## PG 18:0_20:3

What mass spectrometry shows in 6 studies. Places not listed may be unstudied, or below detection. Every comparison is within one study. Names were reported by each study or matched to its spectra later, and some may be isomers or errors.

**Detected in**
* liver (Mus musculus) — 2 studies
* A549 cells (Homo sapiens) — 1 study
* A549 cells (Homo sapiens with Rickettsia parkeri) — 1 study
* lung airways (Mus musculus) — 1 study
* heart (Mus musculus) — 1 study
* cultured cells (Mycoplasma mycoides) — 1 study

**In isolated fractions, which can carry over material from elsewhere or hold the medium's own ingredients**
* heart, mitochondria (Mus musculus) — 1 study